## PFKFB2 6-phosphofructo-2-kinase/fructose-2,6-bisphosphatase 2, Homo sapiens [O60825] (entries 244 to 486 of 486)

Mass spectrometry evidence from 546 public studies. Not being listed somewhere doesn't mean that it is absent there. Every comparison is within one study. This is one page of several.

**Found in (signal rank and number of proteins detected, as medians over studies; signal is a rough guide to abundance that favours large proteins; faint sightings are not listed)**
• GAMG cells  #3500 of 7000 (2 studies, 2400 to 4600)
• nasal epithelium ALI culture (Homo sapiens with Severe acute respiratory syndrome coronavirus 2)  #2800 of 4300 (1 study)
• KURAMOCHI cells  #3000 of 5100 (1 study)
• U-87 MG cells  #3800 of 7900 (2 studies, 2400 to 5100)
• VCaP cells  #3400 of 6300 (2 studies, 3000 to 3700)
• MDA-MB-231 cells  #3500 of 6600 (11 studies, middle half 3000 to 4400)
• A375 cells  #3600 of 7100 (4 studies, 3200 to 4900)
• HepG2 cells  #3900 of 8000 (10 studies, middle half 3300 to 4400)
• ovarian carcinoma  #2900 of 4400 (1 study)
• A549 cells  #3800 of 7500 (14 studies, middle half 3200 to 4100)
• SK-MEL-239 cells  #3000 of 4700 (1 study)
• HT-29 cells  #4000 of 8300 (4 studies, 1600 to 4800)
• mammary xenograft tumor (Homo sapiens with Mus musculus)  #4000 of 8100 (1 study)
• embryonic stem cells  #4200 of 9000 (3 studies, 3500 to 6000)
• cancer cell lines  #3700 of 6900 (2 studies, 2900 to 4500)
• pancreatic cancer cells  #3700 of 7000 (2 studies, 2700 to 4700)
• mobilized peripheral blood CD34+ cells  #4100 of 8300 (1 study)
• medulloblastoma  #4100 of 8200 (1 study)
• ovarian tumor  #3900 of 7300 (3 studies, 1900 to 4200)
• lung  #3500 of 5800 (3 studies, 3000 to 3500)
• HFFF2 cells  #3700 of 6700 (1 study)
• medulloblastoma tumor  #4200 of 8300 (1 study)
• induced pluripotent stem cells  #4100 of 7800 (9 studies, middle half 4000 to 4200)
• fibroblasts (Homo sapiens with human cytomegalovirus)  #3700 of 6600 (1 study)
• SNU-423 cells  #3800 of 6600 (1 study)
• SU.86.86 cells  #4100 of 7900 (1 study)
• Merkel cell carcinoma xenograft tumor (Homo sapiens with Mus musculus)  #4800 of 11000 (1 study)
• synovial membrane  #3900 of 7000 (1 study)
• HUVEC-CS cells  #3600 of 5900 (1 study)
• A549 cells (Homo sapiens with Simian adenovirus Y25 with Severe acute respiratory syndrome coronavirus 2)  #3800 of 6400 (1 study)
• HEK293T cells (Homo sapiens with Severe acute respiratory syndrome coronavirus 2)  #3400 of 5200 (1 study)
• low-grade serous ovarian carcinoma cell lines  #3500 of 5500 (1 study)
• iPSC-derived cardiomyocytes  #4400 of 8600 (2 studies, 3500 to 5300)
• SK-MEL-2 cells  #3900 of 6600 (1 study)
• HPAF-II cells  #3400 of 4900 (1 study)
• MOLT-4 cells  #3800 of 6100 (1 study)
• SH-SY5Y cells  #4600 of 9000 (6 studies, 3900 to 5700)
• A549 cells (Homo sapiens with Influenza A virus)  #4500 of 8800 (2 studies, 4200 to 4900)
• iPSC-derived dopaminergic neurons  #4500 of 8800 (1 study)
• K029A cells  #3900 of 6600 (1 study)
• Huh7 cells  #4800 of 9800 (3 studies, 2300 to 6600)
• Mast97 cells  #4600 of 8700 (1 study)
• pelvis  #3600 of 5400 (1 study)
• Flp-In T-REx 293 cells  #4500 of 8300 (1 study)
• MIA PaCa-2 cells  #4100 of 7000 (3 studies, 2200 to 4400)
• HEK293 cells  #4300 of 7700 (14 studies, middle half 3900 to 4700)
• dermal fibroblasts  #3800 of 5900 (1 study)
• NALM-6 cells  #4500 of 8100 (1 study)
• SKOV3-IP1 cells  #4000 of 6300 (1 study)
• metastatic pancreatic ductal adenocarcinoma tumor  #4200 of 7000 (1 study)
• peripheral blood mononuclear cells  #3800 of 5700 (2 studies, 3400 to 4100)
• MV4-11 cells  #4600 of 8400 (2 studies, 4400 to 4900)
• iPSC-derived neuronal cells  #4400 of 7600 (1 study)
• QBI-293 cells  #4300 of 7000 (1 study)
• LM2 cells  #4400 of 7400 (1 study)
• head and neck squamous cell carcinoma tumor  #4900 of 9200 (1 study)
• pelvis bone marrow  #3800 of 5500 (1 study)
• neurons  #3900 of 5800 (1 study)
• NCI-H1975 cells  #4600 of 7900 (1 study)
• MAST109 cells  #4800 of 8700 (1 study)
• T-ALL cells  #4500 of 7500 (1 study)
• iPSC-derived midbrain progenitor cells  #4200 of 6700 (1 study)
• Hs 578T cells  #3800 of 5500 (1 study)
• cardiac organoids  #4200 of 6600 (1 study)
• valve interstitial cells  #4500 of 7600 (1 study)
• NCI-H2030 cells  #4600 of 7900 (1 study)
• MOLM-13 cells  #4200 of 6600 (2 studies, 2500 to 6000)
• renal proximal tubular epithelial cells  #4600 of 7500 (1 study)
• HFFF-TERT fibroblasts (Homo sapiens with human cytomegalovirus)  #4500 of 7300 (1 study)
• embryoid bodies  #4500 of 7200 (1 study)
• KCNR cells  #4900 of 8700 (1 study)
• NCI-H1568 cells  #4500 of 7200 (1 study)
• A673 cells  #4300 of 6300 (1 study)
• renal proximal tubular epithelial cells (Homo sapiens with BK polyomavirus)  #4700 of 7500 (1 study)
• fibroblasts (Homo sapiens with Human betaherpesvirus 5)  #4500 of 6900 (1 study)
• CD34+ hematopoietic stem/progenitor cells  #4500 of 7000 (1 study)
• SK-MEL-147 cells  #4900 of 8000 (1 study)
• HFFF-TERT fibroblasts  #4600 of 7000 (1 study)
• fibroblasts  #4600 of 6800 (1 study)
• placenta barrier model  #4700 of 7000 (1 study)
• glioblastoma cells  #4800 of 7200 (3 studies, 3600 to 4900)
• HFFF-TERT fibroblasts (Homo sapiens with Vaccinia virus)  #4800 of 7200 (1 study)
• foreskin fibroblasts  #4800 of 7200 (1 study)
• 1321N1 cells  #5900 of 11000 (1 study)
• Ramos cells  #4700 of 6800 (1 study)
• iPSC-derived neurons  #5200 of 8200 (2 studies, 5100 to 5300)
• glioma stem cells  #4900 of 7000 (1 study)
• D283 Med cells  #5900 of 9600 (1 study)
• JJN-3 cells  #5500 of 8400 (1 study)
• NCI-H929 cells  #5700 of 8500 (1 study)
• T-REx-293 cells  #6100 of 8900 (1 study)

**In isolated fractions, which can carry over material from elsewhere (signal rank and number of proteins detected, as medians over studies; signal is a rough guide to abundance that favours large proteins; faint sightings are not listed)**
• retinal pigment epithelium, mitochondria-enriched fraction  #620 of 4100 (1 study)
• cerebral cortex, synaptoneurosomes  #760 of 5400 (1 study)
• spinal cord, synaptoneurosomes  #1100 of 5500 (1 study)
• angular gyrus, sarkosyl-insoluble fraction  #2200 of 7500 (1 study)

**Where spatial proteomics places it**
• cytosol  NCI-H2009 cells
• cytosol, including cytoskeleton  HCC827 cells

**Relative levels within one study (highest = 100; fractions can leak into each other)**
• ABC-1 cells 100, PC-3 cells 17, RERF-LC-KJ cells 9
• SK-BR-3 cells 100, HCC1937 cells 80, HCC1569 cells 67, HCC70 cells 65, down to BT-549 cells 35
• HCC1143 cells 100, T47D cells 89, BT-20 cells 81, SUM149PT cells 70, down to MDA-MB-157 cells 41
• Kupffer cells 100, hepatic stellate cells 15, liver sinusoidal endothelial cells 2
• left ventricle 100, left atrium 47, right atrium 30
• SH-4 cells 100, SK-MEL-1 cells 44, SK-MEL-3 cells 39, G-361 cells 37, down to RPMI-7951 cells 19
• PF-382 cells 100, Jurkat cells 93, MOLT-3 cells 78, 380 cells 68, down to HAL-01 cells 7
• COR-L24 cells 100, TT cells 29, KYSE-270 cells 24, SU.86.86 cells 14
• CAL-33 cells 100, HEK293T cells 38, Jurkat cells 23, SK-N-AS cells 4
• U2OS cells 100, HEK293T cells 89, HCT116 cells 78, RPE1 cells 46
• A431 cells 100, K562 cells 62, SK-MEL-2 cells 44, Jurkat cells 33, down to BLM cells 9
• Panc 10.05 cells 100, HPAC cells 68, SW1990 cells 49, AsPC-1 cells 38, down to MIA PaCa-2 cells 10
• JHOC-5 cells 100, NIH:OVCAR-3 cells 63, OVSAHO cells 62, KURAMOCHI cells 59, down to SK-OV-3 cells 26

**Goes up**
• 22Rv1 prostate cancer cells vs benign RWPE-1 cells, both in MEM [human 22Rv1 prostate cancer cells vs human RWPE-1 benign prostate epithelial cells]: 2.6× (n=3)
• adrenocortical tumour vs normal adrenal tissue [adrenal gland tissue from children]: 1.6× (n=32)
• SARS-CoV-2 infection (24 h) vs mock [human Calu-3 cells]: 1.5× (n=3)
• differentiated cells vs stem cells [differentiated epithelial cells of human colon organoids grown in vitro vs stem cells of human colon organoids grown in vitro]: 2× (n=3)
• cortical organoids (IDMA medium) vs undifferentiated iPSCs [10-week cortical organoids differentiated from human induced pluripotent stem cells vs human induced pluripotent stem cells (UCLiOO017-A-1 line)]: 1.7× (n=3)
• Torin plus ATR inhibitor vs Torin alone [cultured human cells (FamB set)]: 1.4× (n=4)
• conversion into adipocyte-like cells vs non-converted fibroblasts [normal human dermal fibroblasts cultured in vitro]: 12× (n=6)
• 120 days of differentiation vs undifferentiated stem cells [human neocortex-derived neuroepithelial stem cell cultures]: 2.6× (n=2)
• neoplastic parenchyma vs histologically healthy acinar parenchyma [microdissected parenchymal regions of pancreas from pancreatic ductal adenocarcinoma patients]: 1.8× (n=9)
• 5 µM FRB44 vs untreated [patient-derived GNS166 glioma stem cells cultured as adherent neural stem cell cultures]: 1.6× (n=4)
• 5 µM FRB56 vs untreated [patient-derived GNS166 glioma stem cells cultured as adherent neural stem cell cultures]: 1.6× (n=4)
• 14 days on 2D polystyrene vs day 0 [CD34-positive hematopoietic stem cells from mobilized peripheral blood of healthy donors, expanded in vitro]: 1.7× (n=4)
• 14 days on 3D PDMS scaffolds vs day 0 [CD34-positive hematopoietic stem cells from mobilized peripheral blood of healthy donors, expanded in vitro]: 1.8× (n=4)
• lesional vs non-lesional skin of psoriasis patients [laser-microdissected inner epidermis (excluding stratum corneum) of human skin biopsies]: 1.6× (n=8)
• basal-out suspension culture vs Matrigel culture, both in differentiation medium for 6 days [human jejunal enteroids derived from adult stem cells]: 1.8× (n=4)
• apical-out suspension culture vs Matrigel culture, both in differentiation medium for 6 days [human jejunal enteroids derived from adult stem cells]: 2.2× (n=4)
• PMA vs untreated, in SNORD127-inactivated cells [human K562 cells with SNORD127 gene inactivated]: 2.8× (n=3)
• PMA vs untreated, in SNORD98-inactivated cells [human K562 cells with SNORD98 gene inactivated]: 2.6× (n=4)
• PMA vs untreated, in SNORD91A-inactivated cells [human K562 cells with SNORD91A gene inactivated]: 2× (n=4)
• imatinib-resistant ImR vs parental K562, both drug-free [human K562 chronic myeloid leukemia cells and their imatinib-resistant derivative ImR]: 2.6× (n=4)
• lymphocyte-rich hepatocellular carcinoma vs adjacent normal tissue [formalin-fixed paraffin-embedded liver tissue from patients with hepatocellular carcinoma]: 17× (n=13)
• LNCaP prostate cancer cells vs benign RWPE-1 cells, both in MEM [human LNCaP prostate cancer cells vs human RWPE-1 benign prostate epithelial cells]: 1.7× (n=3)
• 10 nM R1881 vs ethanol vehicle [human LNCaP cells grown in charcoal-stripped serum medium]: 3.7× (n=3)
• STARD7 shRNA knockdown vs control shRNA [human MCF7 breast cancer cells]: 1.8× (n=3)
• radioresistant vs parental (radiosensitive) [human MDA-MB-231 triple-negative breast cancer cells]: 1.8× (n=3)
• JPH203 plus MK-2206 vs JPH203 alone [human MIA PaCa-2 pancreatic cancer cells]: 1.4× (n=3)
• dexamethasone vs solvent control [human MM1.S multiple myeloma cells]: 2.3× (n=4)
• dexamethasone plus spironolactone 10 µM vs solvent control [human MM1.S multiple myeloma cells]: 2.6× (n=4)
• ALKAL2 with lorlatinib vs ALKAL2 alone, 24 h [human NB1 neuroblastoma cells]: 1.3× (n=2)
• DOT1L inhibitor vs DMSO [human OCI-Ly8 diffuse large B cell lymphoma cells]: 1.6× (n=4)
• day 59 duct-like organoids vs day 13 pancreatic progenitors [pancreatic cells differentiated in vitro from human embryonic stem cell line HUES8]: 1.5× (n=3)
• PC3 prostate cancer cells vs benign RWPE-1 cells, both in MEM [human PC3 prostate cancer cells vs human RWPE-1 benign prostate epithelial cells]: 1.6× (n=3)
• signet ring carcinoma cells vs non-cancerous epithelial cells [laser-microdissected cells from formalin-fixed prostate tissue of a patient with signet ring cell carcinoma]: 2.3× (n=3)
• day 3 vs day 0 of neuronal induction, 2D culture [human ReNcell neural stem cells differentiated into neurons]: 1.8× (n=2)
• day 8 vs day 0 of neuronal induction, 2D culture [human ReNcell neural stem cells differentiated into neurons]: 2.1× (n=2)
• day 18 vs day 0 of neuronal induction, 2D culture [human ReNcell neural stem cells differentiated into neurons]: 2.3× (n=2)
• day 3 vs day 0 of neuronal induction, 3D culture [human ReNcell neural stem cells differentiated into neurons]: 1.5× (n=2); this study has 2 more such comparisons
• differentiation for 10 days vs undifferentiated, wild type [human SH-SY5Y neuroblastoma cells]: 2.2× (n=3)
• long-term endurance training vs untrained, in men [vastus lateralis skeletal muscle of adult men]: 1.5× (n=9)
• long-term endurance training vs untrained, in women [vastus lateralis skeletal muscle of adult women]: 1.3× (n=8)
• 500 nM decitabine vs untreated [human SKOV3-IP1 ovarian cancer cells]: 2.2× (n=3)
• periprosthetic joint infection vs non-infectious arthroplasty failure [sonicate fluid from arthroplasty components removed at revision surgery from people]: 7.2× (n=24)
• 1 nM R1881 for 14 h vs DMSO [human VCaP prostate cancer cells after 2 days in hormone-deprived medium]: 1.5× (n=3)
• 1 nM R1881 for 28 h vs DMSO [human VCaP prostate cancer cells after 2 days in hormone-deprived medium]: 2.6× (n=3)

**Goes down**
• term vs second trimester gestation [extracellular vesicles isolated from human amniotic fluid]: 4.1× (n=6)
• EBV infection (2 days) vs uninfected [primary B cells isolated from human peripheral blood and cultured]: 1.4× (n=3)
• EBV infection (4 days) vs uninfected [primary B cells isolated from human peripheral blood and cultured]: 1.9× (n=3)
• EBV infection (7 days) vs uninfected [primary B cells isolated from human peripheral blood and cultured]: 2.3× (n=3)
• EBV infection (14 days) vs uninfected [primary B cells isolated from human peripheral blood and cultured]: 2.5× (n=3)
• EBV infection (28 days) vs uninfected [primary B cells isolated from human peripheral blood and cultured]: 2.6× (n=3)
• 3D culture vs 2D culture [human C3A hepatocellular carcinoma cells]: 2.2× (n=3)
• inflamed Crohn's disease vs non-IBD control [colon mucosa from surgical resections of humans]: 1.6× (n=8)
• STIL vs FOXJ1-negative epithelium [laser-microdissected epithelial cells from human fallopian tube lesions and high-grade serous carcinoma]: 1.5× (n=8)
• Ngn2-induced neurons (18 days) vs hiPSCs [human hiPSC-derived Ngn2-induced neurons vs human hiPSCs]: 2.1× (n=2)
• day 6 vs day 0 of neuronal differentiation [H9 human embryonic stem cells differentiating into induced neurons by NGN2 induction]: 1.5× (n=2)
• day 8 vs day 0 of neuronal differentiation [H9 human embryonic stem cells differentiating into induced neurons by NGN2 induction]: 1.6× (n=2)
• day 10 vs day 0 of neuronal differentiation [H9 human embryonic stem cells differentiating into induced neurons by NGN2 induction]: 1.4× (n=2)
• day 12 vs day 0 of neuronal differentiation [H9 human embryonic stem cells differentiating into induced neurons by NGN2 induction]: 1.4× (n=2)
• iPSC 201B7 vs parental dermal fibroblasts [human induced pluripotent stem cells 201B7 vs human dermal fibroblasts HDF1388 in culture]: 2.4× (n=3)
• day 10 of neuronal differentiation vs undifferentiated iPSCs [human KOLF2.1J iPSCs differentiated into neurons in culture]: 2.9× (n=5)
• day 14 of neuronal differentiation vs undifferentiated iPSCs [human KOLF2.1J iPSCs differentiated into neurons in culture]: 1.9× (n=5)
• day 21 of neuronal differentiation vs undifferentiated iPSCs [human KOLF2.1J iPSCs differentiated into neurons in culture]: 1.6× (n=5)
• day 28 of neuronal differentiation vs undifferentiated iPSCs [human KOLF2.1J iPSCs differentiated into neurons in culture]: 1.6× (n=5)
• chronic BRAF-inhibitor resistant vs parental, both DMSO-treated [human K029A melanoma cells]: 4.1× (n=3)
• long-term estrogen-deprived (LTED) vs parental, both serum-starved and unstimulated [human MCF7 breast cancer cells]: 3.1× (n=3)
• tamoxifen-resistant (TAMR) vs parental, both serum-starved and unstimulated [human MCF7 breast cancer cells]: 2.9× (n=3)
• long-term estrogen-deprived (LTED) cells in their own estrogen-free medium vs parental cells in normal medium [human MCF7 breast cancer cells]: 2.8× (n=3)
• tamoxifen-resistant (TAMR) cells with 4-hydroxytamoxifen vs parental cells in normal medium [human MCF7 breast cancer cells]: 3× (n=3)
• long-term estrogen deprivation vs parental regular medium [human MCF7 breast cancer cells]: 2.4× (n=3)
• M1 polarization (LPS + IFN-gamma) vs M2 polarization (IL-4 + IL-13) [in vitro polarized macrophages derived from blood monocytes of healthy donors]: 2.6× (n=3)
• pancreatoblastoma vs acinar cell carcinoma [formalin-fixed paraffin-embedded pancreas tissue from people]: quantified only in acinar carcinoma (n=10)
• long-term zinc treatment vs untreated [human PC-3 prostate cancer cells]: 1.6× (n=3)
• 8 days vs 0 min of differentiation [human pluripotent stem cells differentiating into cerebral organoids]: 1.4× (n=4)
• CPSF6 knockdown vs non-silencing control, both at 37 °C [human U-2 OS osteosarcoma cells]: 1.7× (n=4)
• CPSF6 knockdown vs non-silencing control, both at 32 °C [human U-2 OS osteosarcoma cells]: 1.7× (n=4)
• CPSF6 knockdown vs non-silencing control, both at 39 °C [human U-2 OS osteosarcoma cells]: 1.7× (n=4)
• TBXT-inhibiting DARPin D4 vs control DARPin E3_5, both with non-targeting sgRNA [human UM-Chor1 chordoma cells expressing Cas9]: 2.7× (n=3)
• TBXT-inhibiting DARPin D4 vs control DARPin E3_5, both with IGFBP3 knockout [human UM-Chor1 chordoma cells expressing Cas9]: 1.8× (n=3)

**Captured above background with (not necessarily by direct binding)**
• FLAG-SPSB1 pull-down vs empty vector pull-down [anti-FLAG pull-downs from human 293FT cells]: 3.3× (n=4)
• 3xFLAG-AMBRA1 pull-down vs 3xFLAG alone [anti-FLAG pull-downs from human CHLA-266 atypical teratoid rhabdoid tumor cells]: 2.5× (n=5)
• IL-12alpha co-IP vs empty vector, both UV-irradiated [co-immunoprecipitates from transfected human cells]: 2.8× (n=3)
• IL-23alpha co-IP vs empty vector, both UV-irradiated [co-immunoprecipitates from transfected human cells]: 3× (n=3)
• APEX2-ULK1 vs APEX2 alone, both with non-targeting siRNA [APEX2 proximity-labelling streptavidin pull-downs from human HEK293 Flp-In T-REx cells]: quantified only in APEX2-ULK1, control siRNA (n=3)

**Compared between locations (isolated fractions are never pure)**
• nucleus vs cytosol, resting cells [Homo sapiens CD4+ T cells]: 2.6× lower (n=3)
• membrane/organelle fraction vs cytosol, resting cells [Homo sapiens CD4+ T cells]: 2.3× lower (n=3)
• isolated cerebral vessels vs bulk cortical tissue [cortical brain tissue of healthy adult humans]: 3.6× lower (n=4)
• FOXJ1-positive vs FOXJ1-negative epithelium [laser-microdissected epithelial cells from human fallopian tube lesions and high-grade serous carcinoma]: 2.1× higher (n=25)
• microsomes vs cell lysate [human HEK293T cells expressing cleavable epitope-tagged REEP5]: 1.6× lower (n=3)
• 100,000 g pellet vs 10,000 g pellet [extracellular vesicles from conditioned medium of human Jurkat cells]: 1.6× lower (n=3)
• left atrium vs left ventricle [human heart tissue biopsies from patients undergoing mitral valve surgery]: 2.1× lower (n=3)
• low-density vs normal-density neutrophils, both from G-CSF-treated donors [Homo sapiens]: 5× lower (n=6)
• islets vs exocrine tissue, non-pregnant [Homo sapiens]: 23× higher (n=6)
• PC3 vs 22RV1 cells, both vehicle controls in full medium [Homo sapiens]: 1.8× higher (n=2)

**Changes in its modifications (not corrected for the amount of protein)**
• S466 phosphorylation (O60825): hypoxia and glucose deprivation vs normoxia and glucose-replete [human 5637 bladder cancer cells]: 2.9× higher (n=3)
• S466 phosphorylation (O60825): 10% serum (10 min) vs untreated [human cardiac myocytes (HCM) in culture]: 1.8× higher (n=4)
• S466 phosphorylation (O60825): 10% serum (10 min) vs untreated [human DLD-1 cells]: 2× higher (n=4)
• S466 phosphorylation (O60825): 10% serum (10 min) vs untreated [human HaCaT cells]: 2.7× higher (n=4)
• S466 phosphorylation (O60825): glucagon vs vehicle [human hepatocellular carcinoma cells, phosphopeptide-enriched]: 4.3× higher (n=4)
• S466 phosphorylation (O60825): 10% serum (10 min) vs untreated [human HepG2 cells]: 1.7× higher (n=4)
• S466 phosphorylation (O60825): FGF4 (1 h) vs untreated [human MCF-7 breast cancer cells]: 3.8× higher (n=3)
• S466 phosphorylation (O60825): long-term estrogen-deprived (LTED) vs parental, both serum-starved and unstimulated [human MCF7 breast cancer cells]: 4.6× lower (n=3)
• S466 phosphorylation (O60825): tamoxifen-resistant (TAMR) vs parental, both serum-starved and unstimulated [human MCF7 breast cancer cells]: 3.8× lower (n=3)
• S466 phosphorylation (O60825): 10% serum (10 min) vs untreated [human MIA PaCa-2 cells]: 2.3× higher (n=4)
• S466 phosphorylation (O60825): 10% serum (10 min) vs untreated [human ML-1 cells]: 1.8× higher (n=4)
• S466 phosphorylation (O60825): clustered ephrin-A1-Fc (20 min) vs Fc control [human PC-3 prostate cancer cells, serum-starved overnight]: 2.5× lower (n=4)
• S466 phosphorylation (O60825): DYRK1B-SFB overexpression (doxycycline, 36 h) vs DYRK1B control line [human RPE1 epithelial cells]: 1.5× higher (n=2)
• S466 phosphorylation (O60825): 1Ins analog (10 nM, 15 min) vs unstimulated [human SH-SY5Y neuroblastoma cells, serum-starved for 4 h]: quantified only in 1Ins analog (n=6)
• S466 phosphorylation (O60825): SCF (8 min) vs untreated [human skin-derived mast cells cultured from skin]: quantified only in SCF 8 min (n=3)
• S466 phosphorylation (O60825): LB-100 (4 µM, 12 h) vs untreated [human SW-480 colorectal adenocarcinoma cells]: 2.9× higher (n=4)
• S483 phosphorylation (O60825): 10% serum (10 min) vs untreated [human cardiac myocytes (HCM) in culture]: 50× higher (n=4)
• S483 phosphorylation (O60825): 10% serum (10 min) vs untreated [human DLD-1 cells]: 1.8× higher (n=4)
• S483 phosphorylation (O60825): 10% serum (10 min) vs untreated [human HaCaT cells]: 3.2× higher (n=4)
• S483 phosphorylation (O60825): MK2206 Akt inhibitor vs DMSO, both with IGF1 [human HEK293 cells]: 1.8× lower (n=3)
• S483 phosphorylation (O60825): 10% serum (10 min) vs untreated [human HepG2 cells]: 3× higher (n=4)
• S483 phosphorylation (O60825): 10% serum (10 min) vs untreated [human MIA PaCa-2 cells]: 3.2× higher (n=4)
• S483 phosphorylation (O60825): 10% serum (10 min) vs untreated [human ML-1 cells]: 2.5× higher (n=4)
• S483 phosphorylation (O60825): clustered ephrin-A1-Fc (20 min) vs Fc control [human PC-3 prostate cancer cells, serum-starved overnight]: 2.7× lower (n=4)
• S483 phosphorylation (O60825): DYRK1B-SFB overexpression (doxycycline, 36 h) vs DYRK1B control line [human RPE1 epithelial cells]: 2.4× higher (n=2)
• S483 phosphorylation (O60825): SCF (8 min) vs untreated [human skin-derived mast cells cultured from skin]: 3× higher (n=3)
• S483 phosphorylation (O60825): 1 day vs 0 min of differentiation [human pluripotent stem cells differentiating into cerebral organoids]: 1.3× higher (n=4)
• S483 phosphorylation (O60825): 8 days vs 0 min of differentiation [human pluripotent stem cells differentiating into cerebral organoids]: 1.7× higher (n=4)
• S483 phosphorylation (O60825): LB-100 (4 µM, 12 h) vs untreated [human SW-480 colorectal adenocarcinoma cells]: 3× higher (n=4)
• S493 phosphorylation (O60825): 10% serum (10 min) vs untreated [human cardiac myocytes (HCM) in culture]: 1.5× lower (n=4)
• S493 phosphorylation (O60825): MK2206 Akt inhibitor vs DMSO, both with IGF1 [human HEK293 cells]: 1.8× lower (n=3)
• S493 phosphorylation (O60825): activation for 6 h vs unstimulated [human Jurkat T cells]: 1.7× lower (n=3)
• S493 phosphorylation (O60825): long-term estrogen-deprived (LTED) vs parental, both serum-starved and unstimulated [human MCF7 breast cancer cells]: 3.8× lower (n=3)
• S493 phosphorylation (O60825): GLP-1 (100 nM) vs buffer with 10 mM glucose [human pancreatic islets from an organ donor]: 3.5× lower (n=4)
• S493 phosphorylation (O60825): SCF (30 min) vs untreated [human skin-derived mast cells cultured from skin]: 2× higher (n=3)
• S493 phosphorylation (O60825): SCF (30 min) vs untreated [human skin-derived mast cells cultured from foreskin tissue]: 2× higher (n=3)
• T468 phosphorylation (O60825): clustered ephrin-A1-Fc (20 min) vs Fc control [human PC-3 prostate cancer cells, serum-starved overnight]: 2.5× lower (n=4)
• T475 phosphorylation (O60825): 10% serum (10 min) vs untreated [human HaCaT cells]: 12× lower (n=4)
• T475 phosphorylation (O60825): 10% serum (10 min) vs untreated [human ML-1 cells]: 15× lower (n=4)
• Y482 phosphorylation (O60825): 10% serum (10 min) vs untreated [human DLD-1 cells]: 7.3× higher (n=4)